**Proteins of Trichococcus patagoniensis cells grown at 30 °C [1-225 of 900]**

Trichococcus patagoniensis is a psychrotolerant bacterium that grows best at 30 °C but can still grow below freezing, down to −5 °C. It ferments sugars, and at low temperature it coats its cells with exopolysaccharide. These cells were grown in culture at their optimal temperature, lysed, and their proteins identified by mass spectrometry after a short gel run and digestion in gel slices.

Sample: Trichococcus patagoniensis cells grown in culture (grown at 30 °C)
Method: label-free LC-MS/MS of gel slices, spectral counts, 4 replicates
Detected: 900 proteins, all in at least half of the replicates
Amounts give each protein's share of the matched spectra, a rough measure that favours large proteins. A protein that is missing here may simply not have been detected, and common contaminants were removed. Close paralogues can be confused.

gene	accession	protein name	share (%)
C8U37_1337	A0A2T5I843	Aldehyde-alcohol dehydrogenase	4.1
C8U37_10827	A0A2T5IKY9	Formate acetyltransferase	2.5
tuf	A0A2T5IP87	Elongation factor Tu	1.6
C8U37_10539	A0A2T5IMV9	Glutamate synthase (NADH) large subunit	1.4
eno	A0A2T5IN80	Enolase	1.4
fusA	A0A2T5IP98	Elongation factor G	1.4
C8U37_10753	A0A2T5ILI6	Pyruvate kinase	1.3
rpoC	A0A2T5IJC0	DNA-directed RNA polymerase subunit beta'	1.2
dnaK	A0A2T5ILN3	Chaperone protein DnaK	1.2
C8U37_105161	A0A2T5IN64	Glyceraldehyde-3-phosphate dehydrogenase	1.2
rpoB	A0A2T5IJE2	DNA-directed RNA polymerase subunit beta	1.1
C8U37_10548	A0A2T5IMW3	Pyruvate carboxylase	0.99
C8U37_10192	A0A2T5IR09	Phosphoenolpyruvate-protein phosphotransferase	0.94
C8U37_10680	A0A2T5IM95	Formate acetyltransferase	0.93
groEL	A0A2T5I8C0	Chaperonin GroEL	0.86
tig	A0A2T5ILQ5	Trigger factor	0.85
purL	A0A2T5IIH5	Phosphoribosylformylglycinamidine synthase subunit PurL	0.8
rpsD	A0A2T5IR70	Small ribosomal subunit protein uS4	0.75
rpsC	A0A2T5IP89	Small ribosomal subunit protein uS3	0.71
C8U37_10563	A0A2T5IMW7	P-type Ca(2+) transporter	0.68
pgk	A0A2T5IN96	Phosphoglycerate kinase	0.67
C8U37_101223	A0A2T5IRD3	Aconitate hydratase	0.64
tsf	A0A2T5IK99	Elongation factor Ts	0.63
rplB	A0A2T5IPC1	Large ribosomal subunit protein uL2	0.59
bipA	A0A2T5IRC9	Large ribosomal subunit assembly factor BipA	0.58
secA	A0A2T5IMH3	Protein translocase subunit SecA	0.57
cshA	A0A2T5IF61	DEAD-box ATP-dependent RNA helicase CshA	0.57
gpmI	A0A2T5IN72	2,3-bisphosphoglycerate-independent phosphoglycerate mutase	0.56
rplA	A0A2T5IJB3	Large ribosomal subunit protein uL1	0.55
C8U37_10721	A0A2T5ILF1	6-phosphogluconate dehydrogenase, decarboxylating	0.53
rpsB	A0A2T5IKB4	Small ribosomal subunit protein uS2	0.53
C8U37_111101	A0A2T5IJL2	Glutamine synthetase	0.52
pnp	A0A2T5IRH4	Polyribonucleotide nucleotidyltransferase	0.49
C8U37_11340	A0A2T5IIG7	Adenylosuccinate lyase	0.49
purH	A0A2T5III6	Bifunctional purine biosynthesis protein PurH	0.49
infB	A0A2T5IKA0	Translation initiation factor IF-2	0.48
C8U37_11733	A0A2T5IF45	Fructose-bisphosphate aldolase	0.45
pfkA	A0A2T5ILH8	ATP-dependent 6-phosphofructokinase	0.44
C8U37_10881	A0A2T5IL11	PTS system mannose-specific EIIAB component	0.44
guaB	A0A2T5IIF9	Inosine-5'-monophosphate dehydrogenase	0.43
ileS	A0A2T5IR36	Isoleucine--tRNA ligase	0.43
atpA	A0A2T5IRF4	V-type ATP synthase alpha chain	0.41
guaA	A0A2T5IMV0	GMP synthase [glutamine-hydrolyzing]	0.41
C8U37_109115	A0A2T5IKK2	Catabolite control protein A	0.41
C8U37_1239	A0A2T5IBQ4	ATPase subunit of ABC transporter with duplicated ATPase domains	0.41
C8U37_11210	A0A2T5IIW4	Iron-regulated ABC transporter membrane component SufB	0.39
C8U37_10772	A0A2T5ILJ9	SSU ribosomal protein S1P	0.37
valS	A0A2T5IR62	Valine--tRNA ligase	0.37
ftsZ	A0A2T5IR51	Cell division protein FtsZ	0.37
rplC	A0A2T5IPA3	Large ribosomal subunit protein uL3	0.36
tpiA	A0A2T5IN60	Triosephosphate isomerase	0.36
metG	A0A2T5IPC9	Methionine--tRNA ligase	0.36
gatB	A0A2T5IMB8	Aspartyl/glutamyl-tRNA(Asn/Gln) amidotransferase subunit B	0.36
ackA	A0A2T5IR71	Acetate kinase	0.35
glmS	A0A2T5INW7	Glutamine--fructose-6-phosphate aminotransferase [isomerizing]	0.35
leuS	A0A2T5IKM5	Leucine--tRNA ligase	0.35
rplK	A0A2T5IJA7	Large ribosomal subunit protein uL11	0.34
thrS	A0A2T5IQX5	Threonine--tRNA ligase	0.34
rpoA	A0A2T5IP77	DNA-directed RNA polymerase subunit alpha	0.34
C8U37_12017	A0A2T5ID67	Transketolase	0.33
pgi	A0A2T5IJ61	Glucose-6-phosphate isomerase	0.32
alaS	A0A2T5IR94	Alanine--tRNA ligase	0.32
rpsE	A0A2T5IP79	Small ribosomal subunit protein uS5	0.31
aspS	A0A2T5IKC0	Aspartate--tRNA ligase	0.31
C8U37_10833	A0A2T5IKW5	Oligopeptide transport system substrate-binding protein	0.31
rplF	A0A2T5IP81	Large ribosomal subunit protein uL6	0.31
pheT	A0A2T5IKM8	Phenylalanine--tRNA ligase beta subunit	0.3
proS	A0A2T5I971	Proline--tRNA ligase	0.3
serC	A0A2T5IN74	Phosphoserine aminotransferase	0.29
purM	A0A2T5IIF6	Phosphoribosylformylglycinamidine cyclo-ligase	0.29
C8U37_10190	A0A2T5IR01	ATP-dependent Clp protease ATP-binding subunit ClpE	0.29
rpsG	A0A2T5IPA7	Small ribosomal subunit protein uS7	0.28
C8U37_10974	A0A2T5IKG9	3-oxoacyl-[acyl-carrier-protein] synthase 2	0.28
rplP	A0A2T5IP78	Large ribosomal subunit protein uL16	0.28
C8U37_10975	A0A2T5IKF3	3-oxoacyl-[acyl-carrier-protein] reductase	0.27
C8U37_12332	A0A2T5IBR3	Phosphate acetyltransferase	0.27
C8U37_10540	A0A2T5IMU9	Glutamate synthase (NADH) small subunit	0.27
glyA	A0A2T5IN50	Serine hydroxymethyltransferase	0.27
glgB	A0A2T5IN37	1,4-alpha-glucan branching enzyme GlgB	0.26
gatA	A0A2T5IMB0	Glutamyl-tRNA(Gln) amidotransferase subunit A	0.26
rpsQ	A0A2T5IP95	Small ribosomal subunit protein uS17	0.26
C8U37_10839	A0A2T5IKX0	Peptide/nickel transport system substrate-binding protein/oligopeptide transport system substrate-binding protein	0.26
C8U37_106131	A0A2T5IMG8	Phosphoglucomutase	0.25
gmd	A0A2T5IQ36	GDP-mannose 4,6-dehydratase	0.25
C8U37_11926	A0A2T5IDU3	Threonine synthase	0.25
atpD	A0A2T5IN88	ATP synthase subunit beta	0.25
rplD	A0A2T5IP90	Large ribosomal subunit protein uL4	0.25
asd	A0A2T5IRF1	Aspartate-semialdehyde dehydrogenase	0.25
C8U37_1126	A0A2T5IIU6	Iron-regulated ABC transporter ATPase subunit SufC	0.25
C8U37_111108	A0A2T5IJL5	UPF0210 protein C8U37_111108	0.24
C8U37_110110	A0A2T5IK45	Lactaldehyde reductase	0.24
prs	A0A2T5IPA8	Ribose-phosphate pyrophosphokinase	0.24
C8U37_105124	A0A2T5IN30	Aspartokinase	0.24
ilvC	A0A2T5IKW6	Ketol-acid reductoisomerase (NADP(+))	0.24
C8U37_10196	A0A2T5IR10	Homoserine dehydrogenase	0.23
rpsK	A0A2T5IP70	Small ribosomal subunit protein uS11	0.23
rplN	A0A2T5IP84	Large ribosomal subunit protein uL14	0.23
C8U37_10883	A0A2T5IL09	PTS system IID component (Man family)	0.23
C8U37_10353	A0A2T5IPD0	Purine operon repressor PurR	0.23
guaC	A0A2T5IK28	GMP reductase	0.23
hslU	A0A2T5IKV0	ATP-dependent protease ATPase subunit HslU	0.23
ftsH	A0A2T5IPB1	ATP-dependent zinc metalloprotease FtsH	0.23
C8U37_12244	A0A2T5IC84	ATP-dependent Clp protease ATP-binding subunit ClpC	0.22
C8U37_101216	A0A2T5IRC4	Glutamate dehydrogenase	0.22
C8U37_10689	A0A2T5IMB5	23S rRNA m(5)U-1939 methyltransferase	0.22
rpsJ	A0A2T5IPA1	Small ribosomal subunit protein uS10	0.22
C8U37_12628	A0A2T5IAE7	DhaL domain-containing protein	0.22
C8U37_101219	A0A2T5IRD0	Dihydrolipoamide acetyltransferase component of pyruvate dehydrogenase complex	0.22
atpB	A0A2T5IRH0	V-type ATP synthase beta chain	0.21
rplE	A0A2T5IP92	Large ribosomal subunit protein uL5	0.21
tyrS	A0A2T5IPC6	Tyrosine--tRNA ligase	0.21
rplQ	A0A2T5IP66	Large ribosomal subunit protein bL17	0.21
gltX	A0A2T5IJI4	Glutamate--tRNA ligase	0.21
rny	A0A2T5ILG4	Ribonuclease Y	0.21
rplV	A0A2T5IP96	Large ribosomal subunit protein uL22	0.21
C8U37_1296	A0A2T5I980	Malate dehydrogenase (Oxaloacetate-decarboxylating)	0.2
glyS	A0A2T5IKB5	Glycine--tRNA ligase beta subunit	0.2
C8U37_11281	A0A2T5IJ43	Phospho-2-dehydro-3-deoxyheptonate aldolase	0.2
C8U37_10249	A0A2T5IQ57	phosphoglucomutase (alpha-D-glucose-1,6-bisphosphate-dependent)	0.2
C8U37_109147	A0A2T5IKN3	Peptidoglycan hydrolase	0.2
C8U37_12813	A0A2T5I9I1	Carbon starvation protein CstA	0.2
C8U37_10722	A0A2T5ILF3	DNA-binding response OmpR family regulator	0.2
argG	A0A2T5IMJ8	Argininosuccinate synthase	0.19
fhs	A0A2T5IKT3	Formate--tetrahydrofolate ligase	0.19
ezrA	A0A2T5IR57	Septation ring formation regulator EzrA	0.19
C8U37_10244	A0A2T5IQ39	UDP-galactopyranose mutase	0.19
purC	A0A2T5IIL1	Phosphoribosylaminoimidazole-succinocarboxamide synthase	0.19
C8U37_11425	A0A2T5IHG3	Amino acid ABC transporter substrate-binding protein (PAAT family)	0.19
rplM	A0A2T5IHD5	Large ribosomal subunit protein uL13	0.19
C8U37_11826	A0A2T5IEH6	trans-2-enoyl-CoA reductase (NAD(+))	0.19
rplS	A0A2T5IAE0	Large ribosomal subunit protein bL19	0.19
C8U37_104135	A0A2T5INV2	Helix-turn-helix protein	0.19
pyrG	A0A2T5IF39	CTP synthase	0.19
lysS	A0A2T5IPC8	Lysine--tRNA ligase	0.19
zwf	A0A2T5ILC9	Glucose-6-phosphate 1-dehydrogenase	0.19
rpsH	A0A2T5IPA9	Small ribosomal subunit protein uS8	0.19
rplO	A0A2T5IP64	Large ribosomal subunit protein uL15	0.18
gyrB	A0A2T5IIJ3	DNA gyrase subunit B	0.18
C8U37_1349	A0A2T5I7R2	carbamoyl-phosphate synthase (glutamine-hydrolyzing)	0.18
rplR	A0A2T5IP88	Large ribosomal subunit protein uL18	0.18
argS	A0A2T5IM40	Arginine--tRNA ligase	0.18
C8U37_10837	A0A2T5IKZ8	Oligopeptide transport system ATP-binding protein	0.18
glmM	A0A2T5INY0	Phosphoglucosamine mutase	0.18
C8U37_105167	A0A2T5IN82	D-3-phosphoglycerate dehydrogenase	0.18
purD	A0A2T5IIJ8	Phosphoribosylamine--glycine ligase	0.18
C8U37_11359	A0A2T5IIM9	Single-stranded DNA-binding protein	0.18
polA	A0A2T5IQV1	DNA polymerase I	0.17
C8U37_10235	A0A2T5IQ34	UDP-glucose 6-dehydrogenase	0.17
C8U37_10976	A0A2T5IKG3	Malonyl CoA-acyl carrier protein transacylase	0.17
ychF	A0A2T5IIE0	Ribosome-binding ATPase YchF	0.17
C8U37_101224	A0A2T5IRC6	Citrate synthase	0.17
C8U37_109109	A0A2T5IKK8	Probable transcriptional regulatory protein C8U37_109109	0.17
accD	A0A2T5IKG7	Acetyl-coenzyme A carboxylase carboxyl transferase subunit beta	0.17
C8U37_10243	A0A2T5IQ76	Glycosyl transferase family 1	0.17
infC	A0A2T5IQY1	Translation initiation factor IF-3	0.17
C8U37_106171	A0A2T5IMK1	Nicotinate phosphoribosyltransferase	0.17
rnj	A0A2T5IRE2	Ribonuclease J	0.17
C8U37_11389	A0A2T5IIM5	Carbamoyl-phosphate synthase large subunit	0.17
C8U37_11459	A0A2T5IHJ0	Amino acid ABC transporter substrate-binding protein (PAAT family)	0.17
serS	A0A2T5IIC9	Serine--tRNA ligase	0.17
rpsM	A0A2T5IP93	Small ribosomal subunit protein uS13	0.17
C8U37_105122	A0A2T5IN29	Alpha-1,4 glucan phosphorylase	0.17
pyrH	A0A2T5IKA7	Uridylate kinase	0.17
C8U37_10717	A0A2T5ILJ1	Glucokinase	0.16
mnmG	A0A2T5IIG2	tRNA uridine 5-carboxymethylaminomethyl modification enzyme MnmG	0.16
C8U37_101217	A0A2T5IRE5	Pyruvate dehydrogenase E1 component subunit alpha	0.16
C8U37_12315	A0A2T5IBW2	Amino acid ABC transporter substrate-binding protein (PAAT family) /amino acid ABC transporter membrane protein (PAAT family)	0.16
gyrA	A0A2T5IIJ2	DNA gyrase subunit A	0.16
pyrB	A0A2T5IL26	Aspartate carbamoyltransferase	0.16
C8U37_10250	A0A2T5IQ47	Mannose-1-phosphate guanylyltransferase	0.16
C8U37_11194	A0A2T5IJN1	Ribonucleoside-triphosphate reductase class III catalytic subunit	0.16
prfC	A0A2T5IQZ9	Peptide chain release factor 3	0.16
recA	A0A2T5ILH1	Protein RecA	0.16
fcl	A0A2T5IQ35	GDP-L-fucose synthase	0.16
C8U37_101225	A0A2T5IRE4	Isocitrate dehydrogenase	0.16
rpmI	A0A2T5IR04	Large ribosomal subunit protein bL35	0.16
C8U37_1127	A0A2T5IIV9	Fe-S cluster assembly protein SufD	0.15
C8U37_10782	A0A2T5ILL0	Aminotransferase	0.15
C8U37_101249	A0A2T5IRF8	V/A-type H+-transporting ATPase subunit I	0.15
fabH	A0A2T5IKG6	Beta-ketoacyl-[acyl-carrier-protein] synthase III	0.15
C8U37_10762	A0A2T5ILJ4	Pseudouridine synthase	0.15
C8U37_12522	A0A2T5IAU4	Carboxynorspermidine dehydrogenase	0.15
C8U37_10567	A0A2T5IMY0	S1 motif domain-containing protein	0.15
C8U37_104112	A0A2T5INR2	6-phospho-beta-glucosidase	0.15
C8U37_101218	A0A2T5IRC7	Pyruvate dehydrogenase E1 component beta subunit	0.15
C8U37_10186	A0A2T5IR02	NADPH-dependent 2,4-dienoyl-CoA reductase/sulfur reductase-like enzyme	0.15
purA	A0A2T5IIK4	Adenylosuccinate synthetase	0.14
rplX	A0A2T5IP82	Large ribosomal subunit protein uL24	0.14
C8U37_11446	A0A2T5IHK1	DNA helicase-2/ATP-dependent DNA helicase PcrA	0.14
purF	A0A2T5IIH2	Amidophosphoribosyltransferase	0.14
khpB	A0A2T5IIM1	RNA-binding protein KhpB	0.14
rplW	A0A2T5IPA0	Large ribosomal subunit protein uL23	0.14
ffh	A0A2T5IAF9	Signal recognition particle protein	0.14
C8U37_10836	A0A2T5IKX8	Oligopeptide transport system permease protein	0.14
C8U37_106129	A0A2T5IMF6	asparagine synthase (glutamine-hydrolyzing)	0.14
C8U37_11830	A0A2T5IEI8	Pseudouridine synthase	0.14
adk	A0A2T5IP74	Adenylate kinase	0.13
C8U37_10971	A0A2T5IKF4	Biotin carboxylase	0.13
C8U37_11095	A0A2T5IK37	PepS aminopeptidase	0.13
C8U37_106109	A0A2T5IMD8	Amino acid/amide ABC transporter substrate-binding protein (HAAT family)	0.13
C8U37_10129	A0A2T5IQT0	Phosphomannomutase	0.13
rplI	A0A2T5III4	Large ribosomal subunit protein bL9	0.13
C8U37_108128	A0A2T5IL92	Pyruvate-ferredoxin/flavodoxin oxidoreductase	0.12
C8U37_1309	A0A2T5I8U1	Radical SAM core domain-containing protein	0.12
C8U37_105129	A0A2T5IN36	6-phosphogluconolactonase	0.12
ddl	A0A2T5IF54	D-alanine--D-alanine ligase	0.12
rnr	A0A2T5IN73	Ribonuclease R	0.12
rplU	A0A2T5IR67	Large ribosomal subunit protein bL21	0.12
clpX	A0A2T5ILN0	ATP-dependent Clp protease ATP-binding subunit ClpX	0.12
C8U37_10719	A0A2T5ILE6	Rhodanese-related sulfurtransferase	0.12
argH	A0A2T5IPF2	Argininosuccinate lyase	0.12
ftsE	A0A2T5IMJ0	Cell division ATP-binding protein FtsE	0.12
nusA	A0A2T5IK92	Transcription termination/antitermination protein NusA	0.12
C8U37_101174	A0A2T5IR80	Formate/nitrite transporter FocA (FNT family)	0.12
ppaC	A0A2T5IKW1	Probable manganese-dependent inorganic pyrophosphatase	0.12
hisS	A0A2T5IKC9	Histidine--tRNA ligase	0.12
C8U37_109130	A0A2T5IKL0	Cell division protein ZapA	0.12
C8U37_101220	A0A2T5IRC5	Dihydrolipoyl dehydrogenase	0.12
C8U37_105120	A0A2T5IN24	Glucose-1-phosphate adenylyltransferase	0.11
rplJ	A0A2T5IJD6	Large ribosomal subunit protein uL10	0.11
murE	A0A2T5IMI4	UDP-N-acetylmuramyl-tripeptide synthetase	0.11
purQ	A0A2T5IIG9	Phosphoribosylformylglycinamidine synthase subunit PurQ	0.11
ftsA	A0A2T5IR26	Cell division protein FtsA	0.11
hprK	A0A2T5IMG9	HPr kinase/phosphorylase	0.11
C8U37_110108	A0A2T5IK24	PTS system IIC component (Gat family)	0.11

Fermentation enzymes lead the list, with aldehyde-alcohol dehydrogenase and formate acetyltransferase (pyruvate formate-lyase) at the top, followed by glycolytic enzymes such as enolase, pyruvate kinase and glyceraldehyde-3-phosphate dehydrogenase. Translation machinery (elongation factors Tu and G, ribosomal proteins), RNA polymerase and the chaperones DnaK and GroEL are also among the most abundant, as expected for growing bacterial cells. A sugar phosphotransferase system (enzyme I and a mannose-specific EIIAB) ranks high too, consistent with sugar uptake in a fermentative organism.